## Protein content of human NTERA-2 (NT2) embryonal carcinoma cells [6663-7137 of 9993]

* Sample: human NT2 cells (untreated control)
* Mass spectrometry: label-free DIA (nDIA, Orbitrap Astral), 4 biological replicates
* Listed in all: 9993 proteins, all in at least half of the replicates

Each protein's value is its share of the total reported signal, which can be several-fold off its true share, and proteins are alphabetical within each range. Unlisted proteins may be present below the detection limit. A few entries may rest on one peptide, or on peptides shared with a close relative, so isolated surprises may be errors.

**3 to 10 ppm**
gene	description
ABCB8	Mitochondrial potassium channel ATP-binding subunit
ABHD17B	Alpha/beta hydrolase domain-containing protein 17B
ABHD5	1-acylglycerol-3-phosphate O-acyltransferase ABHD5
ACAN	Aggrecan core protein
ADGRL2	Adhesion G protein-coupled receptor L2
AFAP1L2	Actin filament-associated protein 1-like 2
AKAP10	A-kinase anchor protein 10, mitochondrial
AKAP7	A-kinase anchor protein 7 isoform gamma
ALG12	Dol-P-Man:Man(7)GlcNAc(2)-PP-Dol alpha-1,6-mannosyltransferase
ALKBH2	DNA oxidative demethylase ALKBH2
ALKBH8	tRNA (carboxymethyluridine(34)-5-O)-methyltransferase ALKBH8
ALPK3	Alpha-protein kinase 3
ALS2	Alsin
AMPD3	AMP deaminase 3
AMT	Aminomethyltransferase, mitochondrial
ANAPC16	Anaphase-promoting complex subunit 16
ANGPTL2	Angiopoietin-related protein 2
ANKRD11	Ankyrin repeat domain-containing protein 11
ANKRD12	Ankyrin repeat domain-containing protein 12
ANKRD20A12P	Putative ankyrin repeat domain-containing protein 20A12 pseudogene
ANKRD46	Ankyrin repeat domain-containing protein 46
ANKRD54	Ankyrin repeat domain-containing protein 54
AP4B1	AP-4 complex subunit beta-1
AP4E1	AP-4 complex subunit epsilon-1
APOBEC3C	DNA dC->dU-editing enzyme APOBEC-3C
ARHGAP21	Rho GTPase-activating protein 21
ARHGAP4	Rho GTPase-activating protein 4
ARHGEF17	Rho guanine nucleotide exchange factor 17
ARL6IP6	ADP-ribosylation factor-like protein 6-interacting protein 6
ARMH3	Armadillo-like helical domain-containing protein 3
ARSB	Arylsulfatase B
ARSL	Arylsulfatase L
ASAP2	Arf-GAP with SH3 domain, ANK repeat and PH domain-containing protein 2
ASAP3	Arf-GAP with SH3 domain, ANK repeat and PH domain-containing protein 3
ASB9	Ankyrin repeat and SOCS box protein 9
ATF6B	Cyclic AMP-dependent transcription factor ATF-6 beta
ATG4A	Cysteine protease ATG4A
ATP11A	Phospholipid-transporting ATPase IH
ATXN1L	Ataxin-1-like
AURKC	Aurora kinase C
AUTS2	Autism susceptibility gene 2 protein
B3GNT2	N-acetyllactosaminide beta-1,3-N-acetylglucosaminyltransferase 2
BAG1	BAG family molecular chaperone regulator 1
BCAS3	BCAS3 microtubule associated cell migration factor
BCORL1	BCL-6 corepressor-like protein 1
BDP1	Transcription factor TFIIIB component B'' homolog
BECN1	Beclin-1
BLOC1S6	Biogenesis of lysosome-related organelles complex 1 subunit 6
BLTP1	Bridge-like lipid transfer protein family member 1
BRSK2	Serine/threonine-protein kinase BRSK2
BRWD3	Bromodomain and WD repeat-containing protein 3
BTN2A1	Butyrophilin subfamily 2 member A1
C18orf21	UPF0711 protein C18orf21
C1orf174	UPF0688 protein C1orf174
C3	Complement C3
C7orf25	UPF0415 protein C7orf25
C9orf72	Guanine nucleotide exchange factor C9orf72
CALCOCO2	Calcium-binding and coiled-coil domain-containing protein 2
CARD19	Caspase recruitment domain-containing protein 19
CARD9	Caspase recruitment domain-containing protein 9
CASKIN2	Caskin-2
CCDC127	Coiled-coil domain-containing protein 127
CCDC77	Coiled-coil domain-containing protein 77
CD55	Complement decay-accelerating factor
CD82	CD82 antigen
CDC37L1	Hsp90 co-chaperone Cdc37-like 1
CDC42EP2	Cdc42 effector protein 2
CDK5RAP2	CDK5 regulatory subunit-associated protein 2
CDPF1	Cysteine-rich DPF motif domain-containing protein 1
CDR2	Cerebellar degeneration-related protein 2
CDR2L	Cerebellar degeneration-related protein 2-like
CDS1	Phosphatidate cytidylyltransferase 1
CEBPZOS	Protein CEBPZOS
CENATAC	Centrosomal AT-AC splicing factor
CENPW	Centromere protein W
CEP20	Centrosomal protein 20
CFAP410	Cilia- and flagella-associated protein 410
CHCHD4	Mitochondrial intermembrane space import and assembly protein 40
CHPT1	Cholinephosphotransferase 1
CIAO3	Cytosolic iron-sulfur assembly component 3
CKS2	Cyclin-dependent kinases regulatory subunit 2
CLASRP	CLK4-associating serine/arginine rich protein
CLCN6	H(+)/Cl(-) exchange transporter 6
CLK4	Dual specificity protein kinase CLK4
CLN3	Battenin
CMTM4	CKLF-like MARVEL transmembrane domain-containing protein 4
CMTM7	CKLF-like MARVEL transmembrane domain-containing protein 7
CNNM2	Metal transporter CNNM2
CNTLN	Centlein
COQ7	NADPH-dependent 3-demethoxyubiquinone 3-hydroxylase, mitochondrial
CPM	Carboxypeptidase M
CPNE8	Copine-8
CRCP	DNA-directed RNA polymerase III subunit RPC9
CRELD2	Protein disulfide isomerase CRELD2
CRTC2	CREB-regulated transcription coactivator 2
CSNK1G2	Casein kinase I isoform gamma-2
CTNNBIP1	Beta-catenin-interacting protein 1
CYB5R4	Cytochrome b5 reductase 4
CYHR1	Cysteine and histidine-rich protein 1
CYTH1	Cytohesin-1
DAAM1	Disheveled-associated activator of morphogenesis 1
DAB2	Disabled homolog 2
DCAF16	DDB1- and CUL4-associated factor 16
DDHD2	Triacylglycerol hydrolase DDHD2
DDR1	Epithelial discoidin domain-containing receptor 1
DDX19B	ATP-dependent RNA helicase DDX19B
DENND11	DENN domain-containing protein 11
DGLUCY	D-glutamate cyclase, mitochondrial
DHDDS	Dehydrodolichyl diphosphate synthase complex subunit DHDDS
DHRS11	Dehydrogenase/reductase SDR family member 11
DHRSX	Polyprenol dehydrogenase
DMXL2	DmX-like protein 2
DNAAF2	Protein kintoun
DNAJB14	DnaJ homolog subfamily B member 14
DNAJB2	DnaJ homolog subfamily B member 2
DNTTIP1	Deoxynucleotidyltransferase terminal-interacting protein 1
DOCK11	Dedicator of cytokinesis protein 11
DOCK4	Dedicator of cytokinesis protein 4
DONSON	Protein downstream neighbor of Son
DOP1B	Protein DOP1B
DPY19L3	Protein C-mannosyl-transferase DPY19L3
DPY19L4	Probable C-mannosyltransferase DPY19L4
DROSHA	Ribonuclease 3
DTX3L	E3 ubiquitin-protein ligase DTX3L
DUSP28	Dual specificity phosphatase 28
DYNLT3	Dynein light chain Tctex-type 3
E2F6	Transcription factor E2F6
EDIL3	EGF-like repeat and discoidin I-like domain-containing protein 3
EFNB3	Ephrin-B3
EIF2AK3	Eukaryotic translation initiation factor 2-alpha kinase 3
ELF1	ETS-related transcription factor Elf-1
EML2	Echinoderm microtubule-associated protein-like 2
ENDOD1	Endonuclease domain-containing 1 protein
EPC1	Enhancer of polycomb homolog 1
ESRRA	Steroid hormone receptor ERR1
EXOG	Nuclease EXOG, mitochondrial
EXTL2	Exostosin-like 2
FAAP100	Fanconi anemia core complex-associated protein 100
FAM168A	Protein FAM168A
FAM171A2	Protein FAM171A2
FAM210B	Protein FAM210B, mitochondrial
FAM222B	Protein FAM222B
FAM83B	Protein FAM83B
FAM83F	Protein FAM83F
FAM8A1	Protein FAM8A1
FANCL	E3 ubiquitin-protein ligase FANCL
FGD5	FYVE, RhoGEF and PH domain-containing protein 5
FIZ1	Flt3-interacting zinc finger protein 1
FKBPL	FK506-binding protein-like
FRRS1	Ferric-chelate reductase 1
FZD7	Frizzled-7
GAL	Galanin peptides
GALNT12	Polypeptide N-acetylgalactosaminyltransferase 12
GALT	Galactose-1-phosphate uridylyltransferase
GBA2	Non-lysosomal glucosylceramidase
GCSH	Glycine cleavage system H protein, mitochondrial
GEN1	Flap endonuclease GEN homolog 1
GFM2	Ribosome-releasing factor 2, mitochondrial
GGT7	Glutathione hydrolase 7
GMIP	GEM-interacting protein
GNG2	Guanine nucleotide-binding protein G(I)/G(S)/G(O) subunit gamma-2
GNG4	Guanine nucleotide-binding protein G(I)/G(S)/G(O) subunit gamma-4
GPAM	Glycerol-3-phosphate acyltransferase 1, mitochondrial
GPATCH1	G patch domain-containing protein 1
GPATCH2	G patch domain-containing protein 2
GPCPD1	Glycerophosphocholine phosphodiesterase GPCPD1
GPRASP2	G-protein coupled receptor-associated sorting protein 2
GRB14	Growth factor receptor-bound protein 14
GRB7	Growth factor receptor-bound protein 7
GTPBP3	5-taurinomethyluridine-[tRNA] synthase subunit GTPB3, mitochondrial
H2AC18	Histone H2A type 2-A
H2BK1	Histone H2B type 2-K1
HACE1	E3 ubiquitin-protein ligase HACE1
HAUS3	HAUS augmin-like complex subunit 3
HDDC3	Guanosine-3',5'-bis(diphosphate) 3'-pyrophosphohydrolase MESH1
HMGCR	3-hydroxy-3-methylglutaryl-coenzyme A reductase
HMGXB4	HMG domain-containing protein 4
HOOK2	Protein Hook homolog 2
HSCB	Iron-sulfur cluster co-chaperone protein HscB
ICE1	Little elongation complex subunit 1
IFT172	Intraflagellar transport protein 172 homolog
IFT70A	Intraflagellar transport protein 70A
IGSF1	Immunoglobulin superfamily member 1
INPP5A	Inositol polyphosphate-5-phosphatase A
INTS6L	Integrator complex subunit 6-like
IQSEC2	IQ motif and SEC7 domain-containing protein 2
ITFG2	KICSTOR complex protein ITFG2
ITPKB	Inositol-trisphosphate 3-kinase B
ITPKC	Inositol-trisphosphate 3-kinase C
ITPRID2	Protein ITPRID2
JMY	Junction-mediating and -regulatory protein
JPH1	Junctophilin-1
KALRN	Kalirin
KANK1	KN motif and ankyrin repeat domain-containing protein 1
KANSL2	KAT8 regulatory NSL complex subunit 2
KAT5	Histone acetyltransferase KAT5
KAT6A	Histone acetyltransferase KAT6A
KBTBD7	Kelch repeat and BTB domain-containing protein 7
KBTBD8	Kelch repeat and BTB domain-containing protein 8
KCTD1	BTB/POZ domain-containing protein KCTD1
KDM1B	Lysine-specific histone demethylase 2
KDM8	Bifunctional peptidase and arginyl-hydroxylase JMJD5
KIAA0930	Uncharacterized protein KIAA0930
KIAA1671	Uncharacterized protein KIAA1671
KLC3	Kinesin light chain 3
KMT2C	Histone-lysine N-methyltransferase 2C
KRIT1	Krev interaction trapped protein 1
LARGE2	Xylosyl- and glucuronyltransferase LARGE2
LARP6	La-related protein 6
LCMT2	tRNA wybutosine-synthesizing protein 4
LIMCH1	LIM and calponin homology domains-containing protein 1
LIMK1	LIM domain kinase 1
LIMS2	LIM and senescent cell antigen-like-containing domain protein 2
LMO3	LIM domain only protein 3
LRCH2	Leucine-rich repeat and calponin homology domain-containing protein 2
LRP4	Low-density lipoprotein receptor-related protein 4
LRRC8D	Volume-regulated anion channel subunit LRRC8D
LYSMD2	LysM and putative peptidoglycan-binding domain-containing protein 2
LZTS1	Leucine zipper putative tumor suppressor 1
MACIR	Macrophage immunometabolism regulator
MAD2L1BP	MAD2L1-binding protein
MAN2B2	Epididymis-specific alpha-mannosidase
MAP4K2	Mitogen-activated protein kinase kinase kinase kinase 2
MAP7D3	MAP7 domain-containing protein 3
MARCHF6	E3 ubiquitin-protein ligase MARCHF6
MARVELD2	MARVEL domain-containing protein 2
MBD4	Methyl-CpG-binding domain protein 4
MBLAC2	Acyl-coenzyme A thioesterase MBLAC2
MED31	Mediator of RNA polymerase II transcription subunit 31
MFSD1	Lysosomal dipeptide transporter MFSD1
MICA	MHC class I polypeptide-related sequence A
MICB	MHC class I polypeptide-related sequence B
MICOS13	MICOS complex subunit MIC13
MIEF1	Mitochondrial dynamics protein MIEF1
MINDY3	Ubiquitin carboxyl-terminal hydrolase MINDY-3
MLXIP	MLX-interacting protein
MMACHC	Cyanocobalamin reductase / alkylcobalamin dealkylase
MND1	Meiotic nuclear division protein 1 homolog
MPP1	55 kDa erythrocyte membrane protein
MPP7	MAGUK p55 subfamily member 7
MRPL42	Large ribosomal subunit protein mL42
MRPS18C	Small ribosomal subunit protein bS18m
MSANTD3	Myb/SANT-like DNA-binding domain-containing protein 3
MT-ND4	NADH-ubiquinone oxidoreductase chain 4
MTFMT	Methionyl-tRNA formyltransferase, mitochondrial
MTMR10	Myotubularin-related protein 10
MXRA7	Matrix-remodeling-associated protein 7
MYBL2	Myb-related protein B
MYO5B	Unconventional myosin-Vb
MZT1	Mitotic-spindle organizing protein 1
NAAA	N-acylethanolamine-hydrolyzing acid amidase
NBDY	Negative regulator of P-body association
NBEA	Neurobeachin
NCKAP1L	Nck-associated protein 1-like
NCOA2	Nuclear receptor coactivator 2
NDOR1	NADPH-dependent diflavin oxidoreductase 1
NDRG1	Protein NDRG1
NDRG4	Protein NDRG4
NDUFA1	NADH dehydrogenase [ubiquinone] 1 alpha subcomplex subunit 1
NDUFB7	NADH dehydrogenase [ubiquinone] 1 beta subcomplex subunit 7
NDUFV3	NADH dehydrogenase [ubiquinone] flavoprotein 3, mitochondrial
NECTIN1	Nectin-1
NEFL	Neurofilament light polypeptide
NEK1	Serine/threonine-protein kinase Nek1
NEMP1	Nuclear envelope integral membrane protein 1
NFATC3	Nuclear factor of activated T-cells, cytoplasmic 3
NFXL1	NF-X1-type zinc finger protein NFXL1
NKIRAS1	NF-kappa-B inhibitor-interacting Ras-like protein 1
NLGN4Y	Neuroligin-4, Y-linked
NLRP5	NACHT, LRR and PYD domains-containing protein 5
NOS1	Nitric oxide synthase 1
NOVA1	RNA-binding protein Nova-1
NPC2	NPC intracellular cholesterol transporter 2
NPR2	Atrial natriuretic peptide receptor 2
NR2C1	Nuclear receptor subfamily 2 group C member 1
NRGN	Neurogranin
NUDT19	Acyl-coenzyme A diphosphatase NUDT19
NUDT8	Mitochondrial coenzyme A diphosphatase NUDT8
OVCA2	Esterase OVCA2
OXR1	Oxidation resistance protein 1
P4HTM	Transmembrane prolyl 4-hydroxylase
PABIR1	PPP2R1A-PPP2R2A-interacting phosphatase regulator 1
PADI2	Protein-arginine deiminase type-2
PAN3	PAN2-PAN3 deadenylation complex subunit PAN3
PCTP	Phosphatidylcholine transfer protein
PDCD7	Programmed cell death protein 7
PDE5A	cGMP-specific 3',5'-cyclic phosphodiesterase
PDP1	[Pyruvate dehydrogenase [acetyl-transferring]]-phosphatase 1, mitochondrial
PHC2	Polyhomeotic-like protein 2
PHETA1	Sesquipedalian-1
PHF20	PHD finger protein 20
PIAS4	E3 SUMO-protein ligase PIAS4
PIEZO1	Piezo-type mechanosensitive ion channel component 1
PIK3C2B	Phosphatidylinositol 4-phosphate 3-kinase C2 domain-containing subunit beta
PITPNC1	Cytoplasmic phosphatidylinositol transfer protein 1
PLA2G4A	Cytosolic phospholipase A2
PLCD1	1-phosphatidylinositol 4,5-bisphosphate phosphodiesterase delta-1
PLD1	Phospholipase D1
PLD2	Phospholipase D2
PLEKHA2	Pleckstrin homology domain-containing family A member 2
PLEKHG3	Pleckstrin homology domain-containing family G member 3
PLEKHG4	Puratrophin-1
PLIN2	Perilipin-2
PLSCR1	Phospholipid scramblase 1
PLXNB1	Plexin-B1
PMM1	Phosphomannomutase 1
PMP2	Myelin P2 protein
PNMA1	Paraneoplastic antigen Ma1
POGK	Pogo transposable element with KRAB domain
POLQ	DNA polymerase theta
POLR3H	DNA-directed RNA polymerase III subunit RPC8
POM121	Nuclear envelope pore membrane protein POM 121
POMGNT1	Protein O-linked-mannose beta-1,2-N-acetylglucosaminyltransferase 1
PPP1R3D	Protein phosphatase 1 regulatory subunit 3D
PPP3CC	Serine/threonine-protein phosphatase 2B catalytic subunit gamma isoform
PPP6R2	Serine/threonine-protein phosphatase 6 regulatory subunit 2
PRADC1	Protease-associated domain-containing protein 1
PRDM15	PR domain zinc finger protein 15
PRICKLE1	Prickle-like protein 1
PRKCB	Protein kinase C beta type
PRKCZ	Protein kinase C zeta type
PRR36	Proline-rich protein 36
PSENEN	Gamma-secretase subunit PEN-2
PSTPIP2	Proline-serine-threonine phosphatase-interacting protein 2
PTPRU	Receptor-type tyrosine-protein phosphatase U
PVR	Poliovirus receptor
PYHIN1	Pyrin and HIN domain-containing protein 1
RAB11FIP5	Rab11 family-interacting protein 5
RAB15	Ras-related protein Rab-15
RAB1C	Putative Ras-related protein Rab-1C
RAB3IP	Rab-3A-interacting protein
RAB40C	Ras-related protein Rab-40C
RADX	RPA-related protein RADX
RAP1GAP	Rap1 GTPase-activating protein 1
RASA3	Ras GTPase-activating protein 3
RASSF2	Ras association domain-containing protein 2
RETREG2	Reticulophagy regulator 2
RFX3	Transcription factor RFX3
RFX5	DNA-binding protein RFX5
RIPK2	Receptor-interacting serine/threonine-protein kinase 2
RMDN2	Regulator of microtubule dynamics protein 2
RNF10	E3 ubiquitin-protein ligase RNF10
RNF14	E3 ubiquitin-protein ligase RNF14
RNF169	E3 ubiquitin-protein ligase RNF169
RNPC3	RNA-binding region-containing protein 3
ROBO1	Roundabout homolog 1
ROGDI	Protein rogdi homolog
RPS26P11	Putative ribosomal protein eS26-like
RPS6KA2	Ribosomal protein S6 kinase alpha-2
RRAGC	Ras-related GTP-binding protein C
RSBN1L	Lysine-specific demethylase RSBN1L
RSL24D1	Probable ribosome biogenesis protein RLP24
RTTN	Rotatin
SANBR	SANT and BTB domain regulator of class switch recombination
SATB2	DNA-binding protein SATB2
SDC2	Syndecan-2
SDR39U1	Epimerase family protein SDR39U1
SECISBP2	Selenocysteine insertion sequence-binding protein 2
SEMA6B	Semaphorin-6B
SFT2D2	Vesicle transport protein SFT2B
SH2B1	SH2B adapter protein 1
SIK3	Serine/threonine-protein kinase SIK3
SIPA1L2	Signal-induced proliferation-associated 1-like protein 2
SLC11A2	Natural resistance-associated macrophage protein 2
SLC15A4	Solute carrier family 15 member 4
SLC26A6	Solute carrier family 26 member 6
SLC27A5	Long-chain fatty acid transport protein 5
SLC36A1	Proton-coupled amino acid transporter 1
SLC38A7	Sodium-coupled neutral amino acid transporter 7
SLC9A7	Sodium/hydrogen exchanger 7
SMYD2	N-lysine methyltransferase SMYD2
SNAP47	Synaptosomal-associated protein 47
SNAP91	Clathrin coat assembly protein AP180
SNAPC4	snRNA-activating protein complex subunit 4
SNRNP48	U11/U12 small nuclear ribonucleoprotein 48 kDa protein
SOX13	Transcription factor SOX-13
SP110	Sp110 nuclear body protein
SP2	Transcription factor Sp2
SPATA33	Spermatogenesis-associated protein 33
SPHK2	Sphingosine kinase 2
SPPL2A	Signal peptide peptidase-like 2A
SRR	Serine racemase
SS18L2	SS18-like protein 2
STRADA	STE20-related kinase adapter protein alpha
STYX	Serine/threonine/tyrosine-interacting protein
SUGCT	Succinyl-CoA:glutarate CoA-transferase
SUPT20H	Transcription factor SPT20 homolog
SUPT3H	Transcription initiation protein SPT3 homolog
SUSD5	Sushi domain-containing protein 5
SUV39H1	Histone-lysine N-methyltransferase SUV39H1
SVIP	Small VCP/p97-interacting protein
SYDE1	Rho GTPase-activating protein SYDE1
SYNGR3	Synaptogyrin-3
SYT3	Synaptotagmin-3
SYTL4	Synaptotagmin-like protein 4
TAB2	TGF-beta-activated kinase 1 and MAP3K7-binding protein 2
TAF1B	TATA box-binding protein-associated factor RNA polymerase I subunit B
TAF8	Transcription initiation factor TFIID subunit 8
TANC1	Protein TANC1
TBC1D7	TBC1 domain family member 7
TCEAL3	Transcription elongation factor A protein-like 3
TCEAL8	Transcription elongation factor A protein-like 8
TCEANC2	Transcription elongation factor A N-terminal and central domain-containing protein 2
TCF3	Transcription factor E2-alpha
TCF7L2	Transcription factor 7-like 2
TDRKH	Tudor and KH domain-containing protein
TEK	Angiopoietin-1 receptor
TEP1	Telomerase protein component 1
TEX2	Testis-expressed protein 2
TGFB1I1	Transforming growth factor beta-1-induced transcript 1 protein
THAP4	Peroxynitrite isomerase THAP4
THAP7	THAP domain-containing protein 7
THBS1	Thrombospondin-1
TM7SF2	Delta(14)-sterol reductase TM7SF2
TMEM120A	Transmembrane protein 120A
TMEM181	Transmembrane protein 181
TMEM184C	Transmembrane protein 184C
TMEM38B	Trimeric intracellular cation channel type B
TMT1B	Thiol S-methyltransferase TMT1B
TNFAIP8	Tumor necrosis factor alpha-induced protein 8
TNIK	TRAF2 and NCK-interacting protein kinase
TOR2A	Torsin-2A
TPST2	Protein-tyrosine sulfotransferase 2
TRAF4	TNF receptor-associated factor 4
TRAPPC10	Trafficking protein particle complex subunit 10
TRIM14	Tripartite motif-containing protein 14
TRIM16	Tripartite motif-containing protein 16
TRIM59	Tripartite motif-containing protein 59
TRNAU1AP	tRNA selenocysteine 1-associated protein 1
TSC22D4	TSC22 domain family protein 4
TSR2	Pre-rRNA-processing protein TSR2 homolog
TTC14	Tetratricopeptide repeat protein 14
TTYH3	Protein tweety homolog 3
TWSG1	Twisted gastrulation protein homolog 1
TXNL4B	Thioredoxin-like protein 4B
UBE2D1	Ubiquitin-conjugating enzyme E2 D1
UBR3	E3 ubiquitin-protein ligase UBR3
UGT8	2-hydroxyacylsphingosine 1-beta-galactosyltransferase
UNC13B	Protein unc-13 homolog B
USF1	Upstream stimulatory factor 1
USF2	Upstream stimulatory factor 2
USP33	Ubiquitin carboxyl-terminal hydrolase 33
USP37	Ubiquitin carboxyl-terminal hydrolase 37
USP38	Ubiquitin carboxyl-terminal hydrolase 38
USP6NL	USP6 N-terminal-like protein
UST	Uronyl 2-sulfotransferase
UTP23	rRNA-processing protein UTP23 homolog
UVRAG	UV radiation resistance-associated gene protein
VAMP2	Vesicle-associated membrane protein 2
VAMP5	Vesicle-associated membrane protein 5
VASH2	Tubulinyl-Tyr carboxypeptidase 2
VEZT	Vezatin
VLDLR	Very low-density lipoprotein receptor
VPS37B	Vacuolar protein sorting-associated protein 37B
VPS50	Syndetin
WBP4	WW domain-binding protein 4
WDR41	WD repeat-containing protein 41
WDR59	GATOR2 complex protein WDR59
WDR62	WD repeat-containing protein 62
WDR7	WD repeat-containing protein 7
WWC3	Protein WWC3
ZBTB33	Transcriptional regulator Kaiso
ZC3H8	Zinc finger CCCH domain-containing protein 8
ZER1	Protein zer-1 homolog
ZFAND1	AN1-type zinc finger protein 1
ZMAT5	Zinc finger matrin-type protein 5
ZMYM6	Zinc finger MYM-type protein 6
ZNF146	Zinc finger protein OZF
ZNF277	Zinc finger protein 277
ZNF608	Zinc finger protein 608
ZNF618	Zinc finger protein 618
ZNF706	Zinc finger protein 706
ZNF8	Zinc finger protein 8
ZNHIT3	Zinc finger HIT domain-containing protein 3
ZSCAN25	Zinc finger and SCAN domain-containing protein 25